== Nono – Non-POU domain-containing octamer-binding protein, Mus musculus [Q99K48] (entries 1 to 254 of 508) ==

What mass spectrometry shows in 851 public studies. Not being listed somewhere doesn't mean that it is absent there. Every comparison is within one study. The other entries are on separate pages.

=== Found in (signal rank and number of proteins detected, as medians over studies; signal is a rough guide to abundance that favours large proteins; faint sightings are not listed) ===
activated CD4+ T cells	#32 of 4600 (2 studies, 27 to 38)
forebrain excitatory neurons	#34 of 4700 (1 study)
small cell lung cancer cells	#42 of 5700 (1 study)
splenic marginal zone B cells	#39 of 4900 (1 study)
marginal zone B cells	#39 of 4900 (1 study)
cortical neurons (Mus musculus with West Nile virus)	#64 of 4800 (1 study)
kidney medullary cells	#68 of 4200 (1 study)
neocortex	#84 of 5100 (1 study)
neural retina	#110 of 6200 (2 studies, 81 to 130)
spleen B cells	#110 of 5900 (2 studies, 91 to 120)
induced regulatory T cells	#86 of 3800 (1 study)
anterior presomitic mesoderm	#120 of 7500 (1 study)
somites	#120 of 7500 (1 study)
posterior presomitic mesoderm	#120 of 7400 (1 study)
lung tumor	#100 of 5000 (2 studies, 37 to 170)
cortical neurons	#110 of 4900 (9 studies, middle half 89 to 400)
tail tendon	#80 of 2300 (1 study)
blood progenitor cells	#160 of 8300 (1 study)
cardiac endothelial cells	#82 of 2100 (1 study)
retinal progenitor cells	#120 of 4700 (1 study)
granulosa cells	#110 of 3200 (1 study)
dentate gyrus granule cell layer	#120 of 3700 (1 study)
naive CD4+ T cells	#110 of 3500 (4 studies, 41 to 250)
MIN6 cells	#140 of 5600 (2 studies, 99 to 190)
bone marrow monocytes	#120 of 4100 (1 study)
cortical GFP-negative cells	#120 of 3900 (2 studies, 100 to 140)
neuroblastoma tumor	#180 of 8200 (2 studies, 150 to 200)
spinal cord stem cell cultures	#140 of 4900 (1 study)
thymus	#180 of 7800 (3 studies, 170 to 710)
bone marrow inflammatory monocytes	#170 of 6700 (1 study)
mIMCD-3 cells	#150 of 5100 (2 studies, 130 to 170)
inhibitory forebrain neurons	#130 of 3800 (1 study)
blood myeloid cells	#170 of 6000 (1 study)
naive CD8+ T cells	#150 of 4700 (2 studies, 150 to 160)
neural progenitor cells	#110 of 2400 (3 studies, 98 to 270)
B cells	#180 of 6000 (3 studies, 110 to 340)
lineage-negative bone marrow cells	#140 of 4000 (1 study)
fibroblasts	#180 of 6400 (2 studies, 110 to 260)
CD8+ T cells	#190 of 6500 (15 studies, middle half 170 to 240)
CD4+ T cells	#190 of 6100 (9 studies, middle half 150 to 250)
pre-B cells	#130 of 3000 (2 studies, 98 to 170)
B16-F10 cells	#210 of 7400 (1 study)
primary neurons	#230 of 9200 (1 study)
activated B cells	#220 of 7800 (2 studies, 150 to 280)
embryonic cerebral cortex	#190 of 6200 (2 studies, 51 to 330)
lymph node T cells	#210 of 7000 (1 study)
head	#190 of 5800 (1 study)
NSC-34 cells	#200 of 6300 (1 study)
spleen T cells	#150 of 3300 (1 study)
T cells	#180 of 5100 (4 studies, 78 to 410)
ovary	#220 of 6900 (2 studies, 160 to 270)
bone marrow pro/pre-B cells	#170 of 4200 (1 study)
microglia	#200 of 5600 (10 studies, middle half 150 to 260)
EpH4 cells	#110 of 1800 (1 study)
hematopoietic progenitor cells	#220 of 6600 (1 study)
rod photoreceptors	#88 of 1100 (1 study)
natural killer cells	#190 of 4600 (2 studies, 140 to 230)
Neuro-2a cells	#200 of 5200 (4 studies, 94 to 250)
γδT17 cells	#220 of 6100 (1 study)
glomerular endothelial cells	#180 of 4000 (1 study)
cytotoxic T cells	#240 of 6600 (5 studies, 190 to 480)
cortical thymic epithelial cells	#160 of 2900 (1 study)
Y1 cells	#180 of 3400 (1 study)
fetal liver HSPCs	#180 of 3800 (1 study)
Ba/F3 cells	#210 of 4900 (3 studies, 210 to 270)
NIH-3T3 cells	#200 of 4300 (9 studies, middle half 190 to 250)
primary myoblasts	#230 of 5000 (2 studies, 120 to 330)
pancreatic cancer organoids	#230 of 5100 (1 study)
cortical cultures	#170 of 2700 (2 studies, 41 to 290)
intestinal epithelial cells	#280 of 7300 (1 study)
spinal cord macrophages	#300 of 8400 (1 study)
cortical cultures (Mus musculus with Human alphaherpesvirus 1)	#210 of 4100 (1 study)
MEF cells	#240 of 5100 (1 study)
LM3 cells	#260 of 5800 (1 study)
cone photoreceptors	#120 of 1100 (1 study)
embryo head	#300 of 7400 (1 study)
kidney glomerulus	#330 of 8800 (1 study)
astrocytes	#290 of 6800 (2 studies, 220 to 360)
KP-1 cells	#210 of 3600 (1 study)
Th17 cells	#240 of 4600 (2 studies)
pancreatic epithelial cells	#260 of 5400 (1 study)
gastruloids	#260 of 5000 (1 study)
Hoxb8-FL cells	#190 of 2600 (1 study)
C2C12 cells	#290 of 6100 (2 studies, 280 to 290)
calvarial osteoblasts	#260 of 4800 (1 study)
pluripotent stem cells	#310 of 7000 (1 study)
NCU10K cells	#230 of 3600 (1 study)
retina	#210 of 3000 (16 studies, middle half 150 to 250)
leukemia stem cells	#300 of 6100 (2 studies, 150 to 450)
neural stem cells	#230 of 3600 (4 studies, 57 to 450)
osteoclasts	#230 of 3400 (1 study)
cardiac outflow tract	#310 of 6200 (1 study)
activated splenocytes	#280 of 5000 (1 study)
mammary tumor cells	#210 of 2800 (2 studies, 170 to 240)
liver endothelial cells	#260 of 4100 (1 study)
muscle satellite cells	#210 of 2700 (1 study)
J774A.1 cells	#310 of 5900 (1 study)
ML-1 cells	#340 of 7000 (1 study)
lung adenocarcinoma cells	#300 of 5500 (1 study)
sublingual gland	#250 of 3900 (1 study)
hepatoma cells	#380 of 8600 (1 study)
CLU177 cells	#260 of 4100 (1 study)
hematopoietic stem cells	#160 of 1500 (3 studies, 130 to 240)
mesangial cells	#250 of 3500 (1 study)
embryonic stem cells	#300 of 4900 (26 studies, middle half 260 to 430)
LSK hematopoietic stem and progenitor cells	#170 of 1500 (1 study)
IMG microglial cells	#380 of 7700 (2 studies, 350 to 400)
embryonic fibroblasts	#300 of 4800 (26 studies, middle half 240 to 380)
intestinal organoids	#290 of 4600 (3 studies, 240 to 450)
Th2 cells	#370 of 7200 (2 studies, 220 to 530)
CGR8 cells	#340 of 6000 (1 study)
T-cell blasts	#290 of 4100 (1 study)
pulmonary artery smooth muscle cells	#210 of 2200 (1 study)
reprogrammed hepatocytes	#280 of 3800 (1 study)
blood basophils	#270 of 3700 (1 study)
muscle stem cells	#340 of 5900 (2 studies, 110 to 580)
preMegE bone marrow progenitors	#300 of 4200 (1 study)
Hoxb8 progenitor cells	#320 of 4800 (1 study)
AML cells	#340 of 5600 (1 study)
peritoneal mast cells	#320 of 4700 (1 study)
peritoneal exudate cells	#320 of 4700 (1 study)
colon epithelium (Mus musculus with Citrobacter rodentium)	#370 of 6300 (1 study)
lung tumor-derived cells	#200 of 1800 (1 study)
preCFU-E bone marrow progenitors	#320 of 4400 (1 study)
skin fibroblasts	#350 of 5400 (1 study)
bone marrow neutrophils	#300 of 3700 (4 studies, 210 to 380)
Hepa 1-6 cells	#380 of 6100 (2 studies, 290 to 480)
colon crypt stem cells	#200 of 1600 (1 study)
TtT/GF cells	#220 of 2000 (1 study)
E0771 cells	#390 of 6000 (1 study)
gastric epithelial cells	#330 of 4400 (1 study)
glomerulus	#330 of 4200 (5 studies, 310 to 690)
thoracic aorta	#460 of 7900 (1 study)
RIL-175 cells	#220 of 1900 (1 study)
AML12 cells	#330 of 4100 (3 studies, 200 to 1200)
BMA3.1A7 cells	#380 of 5500 (1 study)
bone marrow	#360 of 4400 (4 studies, 290 to 460)
brain endothelial cells	#330 of 3700 (6 studies, 280 to 540)
alveolar type 2 cells	#340 of 3700 (1 study)
spermatogonia	#430 of 5900 (2 studies, 320 to 540)
bEnd.3 cells	#410 of 5300 (2 studies, 370 to 450)
dorsal root ganglion macrophages	#240 of 1900 (1 study)
dorsal root ganglion	#500 of 7900 (3 studies, 470 to 1500)
hepatocellular carcinoma tumor	#190 of 1100 (1 study)
preosteoclasts	#430 of 5600 (1 study)
mast cells	#470 of 6600 (1 study)
B16 cells	#440 of 5600 (1 study)
pancreatic cancer cells	#490 of 7100 (1 study)
cortical astrocytes	#360 of 3900 (2 studies, 340 to 390)
small intestine	#430 of 5200 (3 studies, 320 to 580)
MPC3 cells	#300 of 2500 (1 study)
immortalized macrophages	#350 of 3400 (2 studies, 340 to 370)
3T3-L1 adipocytes	#330 of 3000 (1 study)
spermatocytes	#510 of 7000 (1 study)
hippocampal CA pyramidal cell layer	#380 of 3800 (1 study)
cancer-associated fibroblasts	#460 of 5500 (1 study)
back skin	#370 of 3600 (1 study)
liver sinusoidal endothelial cells	#500 of 6500 (1 study)
immortalized bone marrow-derived macrophages	#420 of 4400 (5 studies, 250 to 1200)
MutuDC cells	#510 of 6400 (1 study)
BV-2 cells	#490 of 6000 (5 studies, 160 to 620)
colon tuft cells	#180 of 830 (1 study)
colon absorptive progenitor cells	#260 of 1600 (1 study)
tenocytes	#510 of 6200 (1 study)
forepaw	#380 of 3500 (1 study)
colon epithelial cells	#450 of 4700 (5 studies, 370 to 540)
spleen	#510 of 6100 (13 studies, middle half 260 to 560)
MH22a cells	#520 of 6300 (1 study)
frontal cortex	#480 of 5400 (2 studies, 210 to 760)
olfactory bulb	#400 of 3600 (3 studies, 100 to 450)
Paneth cells (Mus musculus with Salmonella enterica)	#450 of 4600 (1 study)
cultured microglia	#560 of 7000 (1 study)
peritoneal macrophages	#550 of 6800 (1 study)
activated T cells	#320 of 2300 (1 study)
Paneth cells	#460 of 4600 (1 study)
large intestine	#580 of 7300 (1 study)
cochlea	#240 of 1300 (1 study)
lung neutrophils	#430 of 4000 (2 studies, 300 to 570)
type II pneumocytes	#280 of 1600 (1 study)
colon enterocytes	#270 of 1500 (1 study)
KPK cells	#420 of 3700 (1 study)
distal colon	#540 of 6000 (1 study)
small intestine epithelium	#460 of 4200 (2 studies, 320 to 590)
N9 microglia	#560 of 6300 (1 study)
back skin dermis	#310 of 1900 (1 study)
LLC cells	#530 of 5500 (1 study)
colon secretory progenitor cells	#240 of 1100 (1 study)
stomach	#630 of 7700 (3 studies, 500 to 700)
glomeruli	#720 of 9700 (1 study)
blastocyst	#470 of 4200 (5 studies, 400 to 780)
lung fibroblasts	#620 of 7100 (1 study)
lens	#410 of 3100 (2 studies, 67 to 750)
liver-recruited macrophages	#500 of 4600 (1 study)
mixed forebrain culture	#430 of 3300 (1 study)
bone marrow-derived macrophages	#450 of 3600 (13 studies, middle half 350 to 590)
proximal colon	#580 of 5900 (1 study)
forebrain	#520 of 4700 (2 studies, 420 to 620)
cortico-hippocampal neurons	#470 of 3800 (1 study)
spinal cord neural stem cells	#560 of 5400 (1 study)
iKras PDAC cells	#550 of 5100 (1 study)
RAW264.7 cells	#480 of 3800 (6 studies, 240 to 740)
macrophages	#580 of 5500 (2 studies, 460 to 690)
embryonic heart ventricle	#170 of 500 (1 study)
ear dermis	#350 of 2000 (1 study)
splenic CD4+ T cells	#330 of 1700 (1 study)
submandibular gland	#500 of 3900 (1 study)
Hoxb8-derived neutrophils	#520 of 3900 (1 study)
GT1-7 cells	#510 of 3700 (1 study)
nucleus pulposus	#550 of 4300 (1 study)
Pfa1 cells	#540 of 4100 (1 study)
podocytes	#630 of 5500 (2 studies, 280 to 980)
PMJ2-R cells	#160 of 370 (1 study)
hippocampal neurons	#730 of 7300 (2 studies, 530 to 930)
brainstem	#610 of 5000 (2 studies, 590 to 620)
cerebellum	#520 of 3600 (11 studies, middle half 320 to 640)
monocytic MDSCs	#380 of 1900 (1 study)
heart left ventricle	#600 of 4600 (4 studies, 280 to 760)
cecum	#580 of 4200 (1 study)
bone marrow-derived dendritic cells (Mus musculus with Murine coronavirus)	#460 of 2600 (1 study)
aortic root	#460 of 2400 (1 study)
femur	#570 of 3700 (2 studies, 360 to 780)
CT26 cells	#430 of 2100 (1 study)
Pfa1 embryonic fibroblasts	#420 of 1900 (1 study)
epididymal white adipose tissue	#670 of 4800 (5 studies, 250 to 1400)
pancreatic islets	#740 of 5700 (6 studies, 210 to 1100)
jejunum	#670 of 4500 (4 studies, 460 to 1500)
lymph node fibroblastic reticular cells	#520 of 2800 (1 study)
Renca cells	#310 of 920 (1 study)
prefrontal cortex	#770 of 5600 (4 studies, 400 to 830)
sciatic nerve	#650 of 3900 (4 studies, 320 to 1300)
bone marrow-derived dendritic cells	#560 of 2900 (2 studies, 460 to 670)
skin	#540 of 2600 (4 studies, 450 to 1400)
hepatocytes	#860 of 6600 (3 studies, 460 to 1100)
thalamus	#760 of 5200 (2 studies, 670 to 850)
brain	#760 of 5000 (44 studies, middle half 570 to 1000)
Hoxb8-derived macrophages	#770 of 5100 (2 studies, 590 to 950)
kidney	#770 of 5100 (25 studies, middle half 560 to 980)
pelvis	#840 of 6100 (1 study)
intestine	#840 of 6000 (4 studies, 380 to 1200)
splenic red pulp macrophages	#870 of 6400 (1 study)
cerebral cortex	#730 of 4400 (16 studies, middle half 430 to 920)
peripheral nerve	#590 of 2900 (1 study)
lung	#800 of 5400 (20 studies, middle half 390 to 1000)
forearm bone	#880 of 6400 (1 study)
pancreatic beta cells	#570 of 2700 (2 studies, 320 to 830)
gonadal adipose tissue	#890 of 6400 (1 study)
cortical projection neurons	#420 of 1400 (1 study)
RAW264.7 cells (Mus musculus with Streptococcus suis)	#590 of 2800 (1 study)
kidney (Mus musculus with Mouse kidney parvovirus)	#520 of 2100 (1 study)
tendon	#630 of 3000 (2 studies, 280 to 970)
colonic mucus	#460 of 1500 (1 study)
heart endothelial cells	#340 of 820 (1 study)
lacrimal gland	#450 of 1500 (1 study)
pericytes	#840 of 5000 (1 study)